## Small ribosomal subunit protein uS4 (rps9.L) in Xenopus laevis

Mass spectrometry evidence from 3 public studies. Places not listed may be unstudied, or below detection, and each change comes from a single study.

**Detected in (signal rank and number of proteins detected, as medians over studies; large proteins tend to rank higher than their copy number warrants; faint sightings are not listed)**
- blastomeres: #34 of 100 (1 study)
- animal cap blastomeres: #130 of 740 (1 study)
- oocytes: #2700 of 5100 (1 study)